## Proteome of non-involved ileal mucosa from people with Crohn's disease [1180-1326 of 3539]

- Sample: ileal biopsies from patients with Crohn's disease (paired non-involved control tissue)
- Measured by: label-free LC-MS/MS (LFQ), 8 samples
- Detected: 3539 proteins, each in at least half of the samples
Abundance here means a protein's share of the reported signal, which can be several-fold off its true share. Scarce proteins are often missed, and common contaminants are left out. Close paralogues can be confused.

{"symbol": "RSU1", "name": "Ras suppressor protein 1", "share (ppm)": 91, "detected_in": "8/8"}
{"symbol": "SRP68", "name": "Signal recognition particle subunit SRP68", "share (ppm)": 91, "detected_in": "8/8"}
{"symbol": "STX7", "name": "Syntaxin-7", "share (ppm)": 91, "detected_in": "8/8"}
{"symbol": "GRHPR", "name": "Glyoxylate reductase/hydroxypyruvate reductase", "share (ppm)": 91, "detected_in": "8/8"}
{"symbol": "ESYT1", "name": "Extended synaptotagmin-1", "share (ppm)": 90, "detected_in": "8/8"}
{"symbol": "NME1", "name": "Nucleoside diphosphate kinase A", "share (ppm)": 90, "detected_in": "8/8"}
{"symbol": "PSMD4", "name": "26S proteasome non-ATPase regulatory subunit 4", "share (ppm)": 90, "detected_in": "8/8"}
{"symbol": "LRRC40", "name": "Leucine-rich repeat-containing protein 40", "share (ppm)": 90, "detected_in": "7/8"}
{"symbol": "PALLD", "name": "Palladin", "share (ppm)": 90, "detected_in": "8/8"}
{"symbol": "VPS4B", "name": "Vacuolar protein sorting-associated protein 4B", "share (ppm)": 89, "detected_in": "8/8"}
{"symbol": "IMPDH2", "name": "Inosine-5'-monophosphate dehydrogenase 2", "share (ppm)": 89, "detected_in": "8/8"}
{"symbol": "PGLS", "name": "6-phosphogluconolactonase", "share (ppm)": 89, "detected_in": "8/8"}
{"symbol": "VAMP3/VAMP2", "name": "Vesicle-associated membrane protein 3", "share (ppm)": 89, "detected_in": "8/8"}
{"symbol": "RBM8A", "name": "RNA-binding protein 8A", "share (ppm)": 89, "detected_in": "8/8"}
{"symbol": "SLC3A2", "name": "Amino acid transporter heavy chain SLC3A2", "share (ppm)": 89, "detected_in": "8/8"}
{"symbol": "FARSB", "name": "Phenylalanine--tRNA ligase beta subunit", "share (ppm)": 88, "detected_in": "8/8"}
{"symbol": "GATD3", "name": "Glutamine amidotransferase-like class 1 domain-containing protein 3, mitochondrial", "share (ppm)": 88, "detected_in": "8/8"}
{"symbol": "SNRPD1", "name": "Small nuclear ribonucleoprotein Sm D1", "share (ppm)": 88, "detected_in": "8/8"}
{"symbol": "GLRX", "name": "Glutaredoxin-1", "share (ppm)": 88, "detected_in": "7/8"}
{"symbol": "DNAJA2", "name": "DnaJ homolog subfamily A member 2", "share (ppm)": 88, "detected_in": "8/8"}
{"symbol": "SNRNP70", "name": "U1 small nuclear ribonucleoprotein 70 kDa", "share (ppm)": 87, "detected_in": "8/8"}
{"symbol": "CRAT", "name": "Carnitine O-acetyltransferase", "share (ppm)": 87, "detected_in": "8/8"}
{"symbol": "CCAR2", "name": "Cell cycle and apoptosis regulator protein 2", "share (ppm)": 87, "detected_in": "8/8"}
{"symbol": "SUPT16H", "name": "FACT complex subunit SPT16", "share (ppm)": 87, "detected_in": "8/8"}
{"symbol": "USP7", "name": "Ubiquitin carboxyl-terminal hydrolase 7", "share (ppm)": 86, "detected_in": "8/8"}
{"symbol": "TM9SF3", "name": "Transmembrane 9 superfamily member 3", "share (ppm)": 86, "detected_in": "8/8"}
{"symbol": "SAFB", "name": "Scaffold attachment factor B1", "share (ppm)": 86, "detected_in": "8/8"}
{"symbol": "PCK1", "name": "Phosphoenolpyruvate carboxykinase, cytosolic [GTP]", "share (ppm)": 86, "detected_in": "8/8"}
{"symbol": "AP2B1", "name": "AP-2 complex subunit beta", "share (ppm)": 86, "detected_in": "8/8"}
{"symbol": "ACE2", "name": "Angiotensin-converting enzyme 2", "share (ppm)": 86, "detected_in": "8/8"}
{"symbol": "SYNPO2", "name": "Synaptopodin-2", "share (ppm)": 86, "detected_in": "8/8"}
{"symbol": "STOM", "name": "Stomatin", "share (ppm)": 86, "detected_in": "8/8"}
{"symbol": "STT3B", "name": "Dolichyl-diphosphooligosaccharide--protein glycosyltransferase subunit STT3B", "share (ppm)": 85, "detected_in": "8/8"}
{"symbol": "ARHGAP1", "name": "Rho GTPase-activating protein 1", "share (ppm)": 85, "detected_in": "8/8"}
{"symbol": "C9", "name": "Complement component C9", "share (ppm)": 85, "detected_in": "8/8"}
{"symbol": "CARMIL1", "name": "F-actin-uncapping protein LRRC16A", "share (ppm)": 85, "detected_in": "8/8"}
{"symbol": "MMUT", "name": "Methylmalonyl-CoA mutase, mitochondrial", "share (ppm)": 85, "detected_in": "8/8"}
{"symbol": "NQO1", "name": "NAD(P)H dehydrogenase [quinone] 1", "share (ppm)": 85, "detected_in": "8/8"}
{"symbol": "CHMP4B", "name": "Charged multivesicular body protein 4b", "share (ppm)": 85, "detected_in": "8/8"}
{"symbol": "TSPAN8", "name": "Tetraspanin-8", "share (ppm)": 84, "detected_in": "8/8"}
{"symbol": "NAP1L4", "name": "Nucleosome assembly protein 1-like 4", "share (ppm)": 84, "detected_in": "8/8"}
{"symbol": "EIF3J", "name": "Eukaryotic translation initiation factor 3 subunit J", "share (ppm)": 84, "detected_in": "8/8"}
{"symbol": "PSMB2", "name": "Proteasome subunit beta type-2", "share (ppm)": 84, "detected_in": "8/8"}
{"symbol": "ITIH1", "name": "Inter-alpha-trypsin inhibitor heavy chain H1", "share (ppm)": 84, "detected_in": "8/8"}
{"symbol": "MOGAT2", "name": "2-acylglycerol O-acyltransferase 2", "share (ppm)": 84, "detected_in": "8/8"}
{"symbol": "SPTA1", "name": "Spectrin alpha chain, erythrocytic 1", "share (ppm)": 84, "detected_in": "8/8"}
{"symbol": "KLC4", "name": "Kinesin light chain 4", "share (ppm)": 84, "detected_in": "8/8"}
{"symbol": "GPX2", "name": "Glutathione peroxidase 2", "share (ppm)": 83, "detected_in": "8/8"}
{"symbol": "PCCA", "name": "Propionyl-CoA carboxylase alpha chain, mitochondrial", "share (ppm)": 83, "detected_in": "8/8"}
{"symbol": "SLMAP", "name": "Sarcolemmal membrane-associated protein", "share (ppm)": 83, "detected_in": "8/8"}
{"symbol": "ARFGEF1", "name": "Brefeldin A-inhibited guanine nucleotide-exchange protein 1", "share (ppm)": 83, "detected_in": "8/8"}
{"symbol": "GTF2I", "name": "General transcription factor II-I", "share (ppm)": 83, "detected_in": "8/8"}
{"symbol": "SYNGR2", "name": "Synaptogyrin-2", "share (ppm)": 83, "detected_in": "8/8"}
{"symbol": "DHRS4", "name": "Dehydrogenase/reductase SDR family member 4", "share (ppm)": 83, "detected_in": "8/8"}
{"symbol": "BSG", "name": "Basigin", "share (ppm)": 82, "detected_in": "8/8"}
{"symbol": "ARPC5L", "name": "Actin-related protein 2/3 complex subunit 5-like protein", "share (ppm)": 82, "detected_in": "8/8"}
{"symbol": "DYNC1LI2", "name": "Cytoplasmic dynein 1 light intermediate chain 2", "share (ppm)": 82, "detected_in": "8/8"}
{"symbol": "VILL", "name": "Villin-like protein", "share (ppm)": 82, "detected_in": "8/8"}
{"symbol": "ELOC", "name": "Elongin-C", "share (ppm)": 82, "detected_in": "8/8"}
{"symbol": "COPZ1", "name": "Coatomer subunit zeta-1", "share (ppm)": 82, "detected_in": "8/8"}
{"symbol": "DYNC1I2", "name": "Cytoplasmic dynein 1 intermediate chain 2", "share (ppm)": 82, "detected_in": "8/8"}
{"symbol": "GCN1", "name": "Stalled ribosome sensor GCN1", "share (ppm)": 82, "detected_in": "8/8"}
{"symbol": "DNM1L", "name": "Dynamin-1-like protein", "share (ppm)": 82, "detected_in": "8/8"}
{"symbol": "HNRNPH2", "name": "Heterogeneous nuclear ribonucleoprotein H2", "share (ppm)": 82, "detected_in": "8/8"}
{"symbol": "CD2AP", "name": "CD2-associated protein", "share (ppm)": 81, "detected_in": "8/8"}
{"symbol": "EIF3I", "name": "Eukaryotic translation initiation factor 3 subunit I", "share (ppm)": 81, "detected_in": "8/8"}
{"symbol": "TMED2", "name": "Transmembrane emp24 domain-containing protein 2", "share (ppm)": 81, "detected_in": "8/8"}
{"symbol": "HNRNPAB", "name": "Heterogeneous nuclear ribonucleoprotein A/B", "share (ppm)": 81, "detected_in": "8/8"}
{"symbol": "CLIC4", "name": "Chloride intracellular channel protein 4", "share (ppm)": 81, "detected_in": "8/8"}
{"symbol": "OSBP", "name": "Oxysterol-binding protein 1", "share (ppm)": 81, "detected_in": "8/8"}
{"symbol": "PFKFB2", "name": "6-phosphofructo-2-kinase/fructose-2,6-bisphosphatase 2", "share (ppm)": 80, "detected_in": "8/8"}
{"symbol": "ABAT", "name": "4-aminobutyrate aminotransferase, mitochondrial", "share (ppm)": 80, "detected_in": "8/8"}
{"symbol": "ZYX", "name": "Zyxin", "share (ppm)": 80, "detected_in": "8/8"}
{"symbol": "DYNLL1", "name": "Dynein light chain 1, cytoplasmic", "share (ppm)": 80, "detected_in": "8/8"}
{"symbol": "ALDH1A3", "name": "Retinaldehyde dehydrogenase 3", "share (ppm)": 80, "detected_in": "8/8"}
{"symbol": "NDUFB3", "name": "NADH dehydrogenase [ubiquinone] 1 beta subcomplex subunit 3", "share (ppm)": 80, "detected_in": "8/8"}
{"symbol": "MACROH2A2", "name": "Core histone macro-H2A.2", "share (ppm)": 80, "detected_in": "8/8"}
{"symbol": "PLXNA2", "name": "Plexin-A2", "share (ppm)": 79, "detected_in": "8/8"}
{"symbol": "AP2M1", "name": "AP-2 complex subunit mu", "share (ppm)": 79, "detected_in": "8/8"}
{"symbol": "SERPING1", "name": "Plasma protease C1 inhibitor", "share (ppm)": 79, "detected_in": "7/8"}
{"symbol": "SNX6", "name": "Sorting nexin-6", "share (ppm)": 79, "detected_in": "8/8"}
{"symbol": "RAB27A", "name": "Ras-related protein Rab-27A", "share (ppm)": 79, "detected_in": "8/8"}
{"symbol": "REEP6", "name": "Receptor expression-enhancing protein 6", "share (ppm)": 79, "detected_in": "8/8"}
{"symbol": "RAB18", "name": "Ras-related protein Rab-18", "share (ppm)": 79, "detected_in": "8/8"}
{"symbol": "PRRC1", "name": "Protein PRRC1", "share (ppm)": 79, "detected_in": "8/8"}
{"symbol": "PSMB3", "name": "Proteasome subunit beta type-3", "share (ppm)": 79, "detected_in": "8/8"}
{"symbol": "DNAJC3", "name": "DnaJ homolog subfamily C member 3", "share (ppm)": 79, "detected_in": "8/8"}
{"symbol": "TWF1", "name": "Twinfilin-1", "share (ppm)": 79, "detected_in": "8/8"}
{"symbol": "TPP2", "name": "Tripeptidyl-peptidase 2", "share (ppm)": 79, "detected_in": "8/8"}
{"symbol": "SORBS1", "name": "Sorbin and SH3 domain-containing protein 1", "share (ppm)": 79, "detected_in": "8/8"}
{"symbol": "COMT", "name": "Catechol O-methyltransferase", "share (ppm)": 79, "detected_in": "8/8"}
{"symbol": "PRKAR1A", "name": "cAMP-dependent protein kinase type I-alpha regulatory subunit", "share (ppm)": 79, "detected_in": "8/8"}
{"symbol": "MYO15B", "name": "Unconventional myosin-XVB", "share (ppm)": 79, "detected_in": "8/8"}
{"symbol": "LUC7L2", "name": "Putative RNA-binding protein Luc7-like 2", "share (ppm)": 79, "detected_in": "8/8"}
{"symbol": "HDHD3", "name": "Haloacid dehalogenase-like hydrolase domain-containing protein 3", "share (ppm)": 79, "detected_in": "8/8"}
{"symbol": "C4BPA", "name": "C4b-binding protein alpha chain", "share (ppm)": 79, "detected_in": "8/8"}
{"symbol": "C11orf54", "name": "Ester hydrolase C11orf54", "share (ppm)": 79, "detected_in": "8/8"}
{"symbol": "NDUFS4", "name": "NADH dehydrogenase [ubiquinone] iron-sulfur protein 4, mitochondrial", "share (ppm)": 79, "detected_in": "8/8"}
{"symbol": "GMPPB", "name": "Mannose-1-phosphate guanylyltransferase catalytic subunit beta", "share (ppm)": 79, "detected_in": "8/8"}
{"symbol": "TFAM", "name": "Transcription factor A, mitochondrial", "share (ppm)": 78, "detected_in": "8/8"}
{"symbol": "ALDH16A1", "name": "Aldehyde dehydrogenase family 16 member A1", "share (ppm)": 78, "detected_in": "8/8"}
{"symbol": "RAB21", "name": "Ras-related protein Rab-21", "share (ppm)": 78, "detected_in": "8/8"}
{"symbol": "SH3GL1", "name": "Endophilin-A2", "share (ppm)": 78, "detected_in": "8/8"}
{"symbol": "EIF3E", "name": "Eukaryotic translation initiation factor 3 subunit E", "share (ppm)": 78, "detected_in": "8/8"}
{"symbol": "EIF3H", "name": "Eukaryotic translation initiation factor 3 subunit H", "share (ppm)": 78, "detected_in": "8/8"}
{"symbol": "BGN", "name": "Biglycan", "share (ppm)": 78, "detected_in": "8/8"}
{"symbol": "UTRN", "name": "Utrophin", "share (ppm)": 78, "detected_in": "8/8"}
{"symbol": "SRRT", "name": "Serrate RNA effector molecule homolog", "share (ppm)": 77, "detected_in": "8/8"}
{"symbol": "AP2A2", "name": "AP-2 complex subunit alpha-2", "share (ppm)": 77, "detected_in": "8/8"}
{"symbol": "GK/GK3", "name": "Glycerol kinase", "share (ppm)": 77, "detected_in": "8/8"}
{"symbol": "IFI16", "name": "Gamma-interferon-inducible protein 16", "share (ppm)": 77, "detected_in": "8/8"}
{"symbol": "DIABLO", "name": "Diablo IAP-binding mitochondrial protein", "share (ppm)": 77, "detected_in": "8/8"}
{"symbol": "ACOT2/ACOT1", "name": "Acyl-coenzyme A thioesterase 2, mitochondrial", "share (ppm)": 77, "detected_in": "8/8"}
{"symbol": "IPO5", "name": "Importin-5", "share (ppm)": 76, "detected_in": "8/8"}
{"symbol": "SKP1", "name": "S-phase kinase-associated protein 1", "share (ppm)": 76, "detected_in": "8/8"}
{"symbol": "GOLGA4", "name": "Golgin subfamily A member 4", "share (ppm)": 76, "detected_in": "8/8"}
{"symbol": "CACYBP", "name": "Calcyclin-binding protein", "share (ppm)": 76, "detected_in": "8/8"}
{"symbol": "GBP2", "name": "Guanylate-binding protein 2", "share (ppm)": 76, "detected_in": "8/8"}
{"symbol": "RETSAT", "name": "All-trans-retinol 13,14-reductase", "share (ppm)": 75, "detected_in": "8/8"}
{"symbol": "PPP2R2A", "name": "Serine/threonine-protein phosphatase 2A 55 kDa regulatory subunit B alpha isoform", "share (ppm)": 75, "detected_in": "8/8"}
{"symbol": "PKP3", "name": "Plakophilin-3", "share (ppm)": 75, "detected_in": "8/8"}
{"symbol": "LAMB2", "name": "Laminin subunit beta-2", "share (ppm)": 75, "detected_in": "8/8"}
{"symbol": "CHD4", "name": "Chromodomain-helicase-DNA-binding protein 4", "share (ppm)": 75, "detected_in": "8/8"}
{"symbol": "APOD", "name": "Apolipoprotein D", "share (ppm)": 75, "detected_in": "8/8"}
{"symbol": "HSPH1", "name": "Heat shock protein 105 kDa", "share (ppm)": 74, "detected_in": "8/8"}
{"symbol": "ITGAV", "name": "Integrin alpha-V", "share (ppm)": 74, "detected_in": "8/8"}
{"symbol": "ACY3", "name": "N-acyl-aromatic-L-amino acid amidohydrolase (carboxylate-forming)", "share (ppm)": 74, "detected_in": "8/8"}
{"symbol": "MACF1", "name": "Microtubule-actin cross-linking factor 1, isoforms 1/2/3/4/5", "share (ppm)": 74, "detected_in": "8/8"}
{"symbol": "VPS13C", "name": "Intermembrane lipid transfer protein VPS13C", "share (ppm)": 74, "detected_in": "8/8"}
{"symbol": "ERH", "name": "Enhancer of rudimentary homolog", "share (ppm)": 74, "detected_in": "8/8"}
{"symbol": "RAB8A", "name": "Ras-related protein Rab-8A", "share (ppm)": 74, "detected_in": "8/8"}
{"symbol": "HNRNPDL", "name": "Heterogeneous nuclear ribonucleoprotein D-like", "share (ppm)": 74, "detected_in": "8/8"}
{"symbol": "NDUFB9", "name": "NADH dehydrogenase [ubiquinone] 1 beta subcomplex subunit 9", "share (ppm)": 73, "detected_in": "8/8"}
{"symbol": "HLA-C", "name": "HLA class I histocompatibility antigen, C alpha chain", "share (ppm)": 73, "detected_in": "8/8"}
{"symbol": "DKC1", "name": "H/ACA ribonucleoprotein complex subunit DKC1", "share (ppm)": 73, "detected_in": "8/8"}
{"symbol": "SH3BP1", "name": "SH3 domain-binding protein 1", "share (ppm)": 73, "detected_in": "8/8"}
{"symbol": "NASP", "name": "Nuclear autoantigenic sperm protein", "share (ppm)": 73, "detected_in": "8/8"}
{"symbol": "SNRPA1", "name": "U2 small nuclear ribonucleoprotein A'", "share (ppm)": 73, "detected_in": "8/8"}
{"symbol": "CD163L1", "name": "Scavenger receptor cysteine-rich type 1 protein M160", "share (ppm)": 73, "detected_in": "8/8"}
{"symbol": "NPLOC4", "name": "Nuclear protein localization protein 4 homolog", "share (ppm)": 73, "detected_in": "7/8"}
{"symbol": "TTLL12", "name": "Tubulin--tyrosine ligase-like protein 12", "share (ppm)": 73, "detected_in": "8/8"}
{"symbol": "ATOX1", "name": "Copper transport protein ATOX1", "share (ppm)": 73, "detected_in": "8/8"}
{"symbol": "PSPC1", "name": "Paraspeckle component 1", "share (ppm)": 73, "detected_in": "8/8"}
{"symbol": "TMX1", "name": "Thioredoxin-related transmembrane protein 1", "share (ppm)": 73, "detected_in": "8/8"}
{"symbol": "ARL1", "name": "ADP-ribosylation factor-like protein 1", "share (ppm)": 73, "detected_in": "8/8"}
{"symbol": "SCFD1", "name": "Sec1 family domain-containing protein 1", "share (ppm)": 73, "detected_in": "8/8"}
{"symbol": "A1BG", "name": "Alpha-1B-glycoprotein", "share (ppm)": 73, "detected_in": "8/8"}